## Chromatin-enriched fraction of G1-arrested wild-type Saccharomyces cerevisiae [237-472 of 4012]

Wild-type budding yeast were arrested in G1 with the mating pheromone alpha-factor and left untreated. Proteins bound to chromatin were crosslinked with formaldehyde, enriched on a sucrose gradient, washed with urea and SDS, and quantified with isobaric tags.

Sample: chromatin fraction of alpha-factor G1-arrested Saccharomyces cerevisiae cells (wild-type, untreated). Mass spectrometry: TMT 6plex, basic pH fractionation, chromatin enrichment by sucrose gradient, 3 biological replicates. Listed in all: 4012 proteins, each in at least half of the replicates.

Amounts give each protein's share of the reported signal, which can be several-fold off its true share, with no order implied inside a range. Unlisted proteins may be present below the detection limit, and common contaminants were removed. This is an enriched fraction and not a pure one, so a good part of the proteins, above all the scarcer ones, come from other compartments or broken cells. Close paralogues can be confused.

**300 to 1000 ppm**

| gene | name | usual location |
| --- | --- | --- |
| ACO1 | Aconitate hydratase, mitochondrial | mitochondrion and cytoplasm |
| ACS2 | Acetyl-coenzyme A synthetase 2 | cytoplasm and nucleus |
| AFR1 | Protein AFR1 |  |
| ALD6 | Magnesium-activated aldehyde dehydrogenase, cytosolic | cytoplasm |
| ARO1 | Pentafunctional AROM polypeptide | cytoplasm |
| ARO4 | Phospho-2-dehydro-3-deoxyheptonate aldolase, tyrosine-inhibited |  |
| ARP8 | Actin-like protein ARP8 | nucleus and cytoplasm |
| ARP9 | Actin-like protein ARP9 | nucleus |
| ASK10 | Activator of SKN7 protein 10 | cytoplasm |
| BCY1 | cAMP-dependent protein kinase regulatory subunit | cytoplasm and nucleus |
| BDP1 | Transcription factor TFIIIB component B'' | nucleus |
| BEM1 | Bud emergence protein 1 | cytoplasm and cytoskeleton |
| BEM2 | GTPase-activating protein BEM2/IPL2 |  |
| BFR2 | Protein BFR2 | nucleus and nucleolus |
| BMH1 | Protein BMH1 |  |
| CAM1 | Elongation factor 1-gamma 1 | cytoplasm and nucleus |
| CBR1 | NADH-cytochrome b5 reductase 1 | mitochondrion |
| CCT2 | T-complex protein 1 subunit beta | cytoplasm |
| CCT3 | T-complex protein 1 subunit gamma | cytoplasm |
| CCT4 | T-complex protein 1 subunit delta | cytoplasm |
| CCT5 | T-complex protein 1 subunit epsilon | cytoplasm |
| CCT6 | T-complex protein 1 subunit zeta | cytoplasm |
| CCT7 | T-complex protein 1 subunit eta | cytoplasm |
| CCT8 | T-complex protein 1 subunit theta | cytoplasm |
| CDC33 | Eukaryotic translation initiation factor 4E | cytoplasm and nucleus |
| CDC48 | Cell division control protein 48 | microsome and endoplasmic reticulum |
| CHC1 | Clathrin heavy chain | cytoplasmic vesicle membrane and membrane |
| CMS1 | Protein CMS1 | nucleus |
| COF1 | Cofilin | cytoplasm and cytoskeleton |
| COP1 | Coatomer subunit alpha | cytoplasm and Golgi |
| CPA2 | Carbamoyl phosphate synthase arginine-specific large chain | cytoplasm |
| CST6 | ATF/CREB activator 2 | nucleus |
| CTR9 | RNA polymerase-associated protein CTR9 | nucleus and nucleoplasm |
| CYS4 | Cystathionine beta-synthase |  |
| DBP10 | ATP-dependent RNA helicase DBP10 | nucleus and nucleolus |
| DBP2 | ATP-dependent RNA helicase DBP2 | cytoplasm and nucleus |
| DBP7 | ATP-dependent RNA helicase DBP7 | nucleus and nucleolus |
| DBP8 | ATP-dependent RNA helicase DBP8 | nucleus and nucleolus |
| DBP9 | ATP-dependent RNA helicase DBP9 | nucleus and nucleolus |
| DPS1 | Aspartate--tRNA ligase, cytoplasmic | cytoplasm |
| DRS1 | ATP-dependent RNA helicase DRS1 | nucleus and nucleolus |
| EAF3 | Chromatin modification-related protein EAF3 | nucleus |
| ECM16 | Probable ATP-dependent RNA helicase DHR1 | nucleus and nucleolus |
| EGD1 | Nascent polypeptide-associated complex subunit beta-1 | cytoplasm and nucleus |
| EMG1 | Ribosomal RNA small subunit methyltransferase NEP1 | nucleus and nucleolus |
| EMW1 | Essential for maintenance of the cell wall protein 1 | cytoplasm and nucleus |
| ENP1 | Essential nuclear protein 1 | cytoplasm and nucleus |
| ERG20 | Farnesyl pyrophosphate synthase |  |
| ERG6 | Sterol 24-C-methyltransferase ERG6 | microsome and mitochondrion |
| ESF1 | Pre-rRNA-processing protein ESF1 | nucleus and nucleolus |
| ESF2 | Pre-rRNA-processing protein ESF2 | nucleus and nucleolus |
| ETT1 | Enhancer of translation termination 1 | nucleus |
| FAF1 | Protein FAF1 | nucleus and nucleolus |
| FAR1 | Cyclin-dependent kinase inhibitor FAR1 |  |
| FCF1 | rRNA-processing protein FCF1 | nucleus and nucleolus |
| FPR3 | Peptidyl-prolyl cis-trans isomerase | nucleus and nucleolus |
| FPR4 | FK506-binding protein 4 | nucleus |
| GAR1 | H/ACA ribonucleoprotein complex subunit GAR1 | nucleus and nucleolus |
| GCD11 | Eukaryotic translation initiation factor 2 subunit gamma | cytoplasm and cytosol |
| GCN1 | eIF-2-alpha kinase activator GCN1 | cytoplasm |
| GIS2 | Zinc finger protein GIS2 | cytoplasm |
| GLN4 | Glutamine--tRNA ligase |  |
| GLT1 | Glutamate synthase [NADH] |  |
| GPP1 | Glycerol-1-phosphate phosphohydrolase 1 | cytoplasm and nucleus |
| GSP2 | GTP-binding nuclear protein GSP2/CNR2 | nucleus |
| HHO1 | Histone H1 | nucleus and chromosome |
| HMG1 | 3-hydroxy-3-methylglutaryl-coenzyme A reductase 1 | endoplasmic reticulum and nucleus |
| HSP104 | Heat shock protein 104 | cytoplasm and nucleus |
| HSP60 | Heat shock protein 60, mitochondrial | mitochondrion |
| HTS1 | Histidine--tRNA ligase, mitochondrial | cytoplasm and mitochondrion |
| IES1 | Ino eighty subunit 1 | nucleus |
| IMD3 | Inosine-5'-monophosphate dehydrogenase 3 | cytoplasm |
| IMP3 | U3 small nucleolar ribonucleoprotein protein IMP3 | nucleus and nucleolus |
| IOC3 | ISWI one complex protein 3 | nucleus |
| IRC20 | Uncharacterized ATP-dependent helicase IRC20 | nucleus |
| ISW2 | ISWI chromatin-remodeling complex ATPase ISW2 | nucleus |
| ITC1 | Imitation switch two complex protein 1 | nucleus |
| KAP123 | Importin subunit beta-4 | cytoplasm and nucleus |
| KAR2 | Endoplasmic reticulum chaperone BiP | endoplasmic reticulum |
| KAR3 | Kinesin-like protein KAR3 | cytoplasm and cytoskeleton |
| KES1 | Oxysterol-binding protein homolog 4 | cytoplasm and Golgi |
| KRI1 | Protein KRI1 | nucleus and nucleolus |
| KRR1 | KRR1 small subunit processome component | nucleus and nucleolus |
| LCP5 | U3 small nucleolar ribonucleoprotein protein LCP5 | nucleus and nucleolus |
| LHP1 | La protein homolog | nucleus |
| LPD1 | Dihydrolipoyl dehydrogenase, mitochondrial | mitochondrion |
| LSG1 | Large subunit GTPase 1 | cytoplasm |
| LYS2 | L-2-aminoadipate reductase |  |
| MAK16 | Protein MAK16 | nucleus |
| MAK5 | ATP-dependent RNA helicase MAK5 | nucleus and nucleolus |
| MBF1 | Multiprotein-bridging factor 1 | cytoplasm and nucleus |
| MCM3 | DNA replication licensing factor MCM3 | nucleus |
| MCM4 | DNA replication licensing factor MCM4 | nucleus |
| MCM6 | DNA replication licensing factor MCM6 | nucleus |
| MCM7 | DNA replication licensing factor MCM7 | cytoplasm and nucleus |
| MES1 | Methionine--tRNA ligase, cytoplasmic | cytoplasm |
| MET17 | Homocysteine/cysteine synthase | cytoplasm |
| MLC1 | Myosin light chain 1 | bud neck and bud tip |
| MLP1 | Protein MLP1 | nucleus and nuclear pore complex |
| MLP2 | Protein MLP2 | nucleus and cytoplasm |
| MRH1 | Protein MRH1 | cell membrane and mitochondrion |
| MSS116 | ATP-dependent RNA helicase MSS116, mitochondrial | mitochondrion |
| MTR4 | ATP-dependent RNA helicase DOB1 | nucleus |
| MYO1 | Myosin-1 |  |
| MYO5 | Myosin-5 | cytoplasm and cytoskeleton |
| NAM7 | ATP-dependent helicase NAM7 | cytoplasm |
| NAT1 | N-terminal acetyltransferase A complex subunit NAT1 | cytoplasm |
| NEW1 | [NU+] prion formation protein 1 | cytoplasm and nucleus |
| NHP2 | H/ACA ribonucleoprotein complex subunit NHP2 | nucleus and nucleolus |
| NIC96 | Nucleoporin NIC96 | nucleus and nuclear pore complex |
| NOB1 | 20S-pre-rRNA D-site endonuclease NOB1 | cytoplasm and nucleus |
| NOG1 | Nucleolar GTP-binding protein 1 | nucleus and nucleolus |
| NOG2 | Nucleolar GTP-binding protein 2 | nucleus and nucleolus |
| NOP10 | H/ACA ribonucleoprotein complex subunit NOP10 | nucleus and nucleolus |
| NOP15 | Ribosome biogenesis protein 15 | cytoplasm and nucleus |
| NPL6 | Chromatin structure-remodeling complex subunit RSC7 | nucleus |
| NTO1 | NuA3 HAT complex component NTO1 | cytoplasm and nucleus |
| NUG1 | Nuclear GTP-binding protein NUG1 | nucleus |
| NUP116 | Nucleoporin NUP116/NSP116 | nucleus and nuclear pore complex |
| NUP145 | Nucleoporin NUP145 | nucleus and nuclear pore complex |
| NUP157 | Nucleoporin NUP157 | nucleus and nuclear pore complex |
| NUP170 | Nucleoporin NUP170 | nucleus and nuclear pore complex |
| NUP188 | Nucleoporin NUP188 | nucleus and nuclear pore complex |
| OLE1 | Acyl-CoA desaturase 1 | endoplasmic reticulum |
| ORC1 | Origin recognition complex subunit 1 | nucleus |
| PDR12 | ATP-dependent permease PDR12 | cell membrane |
| PET9 | ADP,ATP carrier protein 2 | mitochondrion |
| PFK2 | ATP-dependent 6-phosphofructokinase subunit beta | cytoplasm and mitochondrion |
| PHO88 | SRP-independent targeting protein 3 | endoplasmic reticulum and mitochondrion |
| PIL1 | Sphingolipid long chain base-responsive protein PIL1 | lipid droplet |
| PNO1 | Pre-rRNA-processing protein PNO1 | cytoplasm and nucleus |
| POR1 | Non-selective voltage-gated ion channel 1 | mitochondrion |
| PRM3 | Pheromone-regulated membrane protein 3 | nucleus and cytoplasm |
| PRT1 | Eukaryotic translation initiation factor 3 subunit B | cytoplasm |
| RAD3 | General transcription and DNA repair factor IIH helicase subunit XPD/RAD3 | nucleus |
| RAP1 | DNA-binding protein RAP1 | nucleus and chromosome |
| RCL1 | rRNA processing protein RCL1 | nucleus and nucleolus |
| REX4 | RNA exonuclease 4 | nucleus |
| RFC1 | Replication factor C subunit 1 | nucleus |
| RIM1 | Single-stranded DNA-binding protein RIM1, mitochondrial | mitochondrion |
| RLI1 | Translation initiation factor RLI1 | cytoplasm and nucleus |
| RNR4 | Ribonucleoside-diphosphate reductase small chain 2 | nucleus |
| RPA34 | DNA-directed RNA polymerase I subunit RPA34 | nucleus and nucleolus |
| RPA43 | DNA-directed RNA polymerase I subunit RPA43 | nucleus and nucleolus |
| RPB5 | DNA-directed RNA polymerases I, II, and III subunit RPABC1 | nucleus |
| RPC34 | DNA-directed RNA polymerase III subunit RPC6 | nucleus |
| RPC40 | DNA-directed RNA polymerases I and III subunit RPAC1 | nucleus and nucleolus |
| RPC53 | DNA-directed RNA polymerase III subunit RPC4 | nucleus |
| RPC82 | DNA-directed RNA polymerase III subunit RPC3 | cytoplasm and nucleus |
| RPL12A | Large ribosomal subunit protein uL11A | cytoplasm |
| RPL16A | Large ribosomal subunit protein uL13A | cytoplasm |
| RPL21B | Large ribosomal subunit protein eL21B | cytoplasm |
| RPL22A | Large ribosomal subunit protein eL22A | cytoplasm |
| RPL24B | Large ribosomal subunit protein eL24B | cytoplasm |
| RPL33A | Large ribosomal subunit protein eL33A | cytoplasm |
| RPL34B | Large ribosomal subunit protein eL34B | cytoplasm |
| RPL38 | Large ribosomal subunit protein eL38 | cytoplasm |
| RPN2 | 26S proteasome regulatory subunit RPN2 |  |
| RPO41 | DNA-directed RNA polymerase, mitochondrial | mitochondrion |
| RPS0B | Small ribosomal subunit protein uS2B | cytoplasm |
| RPS19A | Small ribosomal subunit protein eS19A | cytoplasm |
| RPS26A | Small ribosomal subunit protein eS26A | cytoplasm |
| RPS7B | Small ribosomal subunit protein eS7B | cytoplasm and nucleus |
| RRN11 | RNA polymerase I-specific transcription initiation factor RRN11 | nucleus and nucleolus |
| RRP12 | Ribosomal RNA-processing protein 12 | cytoplasm and nucleus |
| RRP7 | Ribosomal RNA-processing protein 7 | nucleus and nucleolus |
| RRP8 | 25S rRNA (adenine(645)-N(1))-methyltransferase | nucleus and nucleolus |
| RRP9 | Ribosomal RNA-processing protein 9 | nucleus and nucleolus |
| RSC1 | Chromatin structure-remodeling complex subunit RSC1 | nucleus |
| RSC2 | Chromatin structure-remodeling complex subunit RSC2 | nucleus |
| RSC3 | Chromatin structure-remodeling complex protein RSC3 | nucleus |
| RSC30 | Chromatin structure-remodeling complex protein RSC30 | nucleus |
| RSC4 | Chromatin structure-remodeling complex subunit RSC4 | nucleus |
| RSC6 | Chromatin structure-remodeling complex protein RSC6 | nucleus |
| RTT102 | Regulator of Ty1 transposition protein 102 | nucleus |
| SAC6 | Fimbrin |  |
| SAH1 | Adenosylhomocysteinase |  |
| SAS10 | Something about silencing protein 10 | nucleus and nucleolus |
| SEC18 | Vesicular-fusion protein SEC18 | cytoplasm |
| SEC27 | Coatomer subunit beta' | cytoplasm and Golgi |
| SES1 | Serine--tRNA ligase, cytoplasmic | cytoplasm and cytosol |
| SGD1 | Suppressor of glycerol defect protein 1 | nucleus and nucleolus |
| SHE3 | SWI5-dependent HO expression protein 3 | endoplasmic reticulum |
| SIN3 | Transcriptional regulatory protein SIN3 | nucleus |
| SIR3 | Regulatory protein SIR3 | nucleus |
| SIS1 | Protein SIS1 | cytoplasm and nucleus |
| SMC1 | Structural maintenance of chromosomes protein 1 | nucleus and chromosome |
| SMC3 | Structural maintenance of chromosomes protein 3 | nucleus and chromosome |
| SPB1 | 27S pre-rRNA (guanosine(2922)-2'-O)-methyltransferase | nucleus and nucleolus |
| SPC110 | Spindle pole body component 110 | nucleus and cytoplasm |
| SPF1 | Endoplasmic reticulum transmembrane helix translocase | endoplasmic reticulum |
| SPT15 | TATA-box-binding protein | nucleus |
| SRM1 | Guanine nucleotide exchange factor SRM1 | nucleus |
| SRO9 | RNA-binding protein SRO9 | cytoplasm |
| SRP72 | Signal recognition particle subunit SRP72 | cytoplasm and endoplasmic reticulum |
| SUB2 | ATP-dependent RNA helicase SUB2 | nucleus |
| SUM1 | Suppressor of mar1-1 protein | nucleus |
| SWC4 | SWR1-complex protein 4 | nucleus |
| SWR1 | Helicase SWR1 | nucleus |
| TAF12 | SAGA complex/transcription factor TFIID complex subunit TAF12 | nucleus |
| TAF4 | Transcription initiation factor TFIID subunit 4 | nucleus |
| TAF7 | Transcription initiation factor TFIID subunit 7 | nucleus |
| TCB1 | Tricalbin-1 | cell membrane and endoplasmic reticulum |
| TCB2 | Tricalbin-2 | cell membrane and endoplasmic reticulum |
| TCP1 | T-complex protein 1 subunit alpha | cytoplasm |
| TFC3 | Transcription factor tau 138 kDa subunit | nucleus and mitochondrion |
| TIF34 | Eukaryotic translation initiation factor 3 subunit I | cytoplasm |
| TIF4631 | Eukaryotic initiation factor 4F subunit p150 | cytoplasm and p-body |
| TKL1 | Transketolase 1 |  |
| TMA19 | Translationally-controlled tumor protein homolog | cytoplasm and cytoskeleton |
| TMA7 | Translation machinery-associated protein 7 | cytoplasm and nucleus |
| TOM70 | Mitochondrial import receptor subunit TOM70 | mitochondrion |
| TPA1 | Prolyl 3,4-dihydroxylase TPA1 | nucleus |
| TRA1 | SAGA complex/NuA4 acetyltransferase complex subunit TRA1 | nucleus |
| TRP5 | Tryptophan synthase |  |
| TYW1 | S-adenosyl-L-methionine-dependent tRNA 4-demethylwyosine synthase | endoplasmic reticulum |
| UBA1 | Ubiquitin-activating enzyme E1 1 | cytoplasm and nucleus |
| UBP3 | Ubiquitin carboxyl-terminal hydrolase 3 |  |
| URB2 | Nucleolar pre-ribosomal-associated protein 2 | nucleus and nucleolus |
| UTP14 | U3 small nucleolar RNA-associated protein 14 | nucleus and nucleolus |
| UTP5 | U3 small nucleolar RNA-associated protein 5 | nucleus and nucleolus |
| VID27 | Vacuolar import and degradation protein 27 | cytoplasm |
| VIP1 | Inositol hexakisphosphate and diphosphoinositol-pentakisphosphate kinase | cytoplasm and cytoskeleton |
| VMA5 | V-type proton ATPase subunit C | vacuole |
| VPS13 | Intermembrane lipid transfer protein VPS13 | endosome membrane and mitochondrion |
| VPS72 | Vacuolar protein sorting-associated protein 72 | nucleus |
| XRN1 | 5'-3' exoribonuclease 1 | cytoplasm and perinuclear region |
| YCP4 | Flavoprotein-like protein YCP4 | cytoplasm and membrane raft |
| YCS4 | Condensin complex subunit 1 | nucleus and chromosome |
| YDR341C | Arginine--tRNA ligase, cytoplasmic | cytoplasm and cytosol |
| YGR130C | Uncharacterized protein YGR130C |  |
| YNL247W | Cysteine--tRNA ligase |  |
| YRA1 | RNA annealing protein YRA1 | nucleus |
| YRO2 | Protein YRO2 | membrane |
| YTM1 | Ribosome biogenesis protein YTM1 | nucleus and nucleolus |
| ZUO1 | Zuotin | cytoplasm |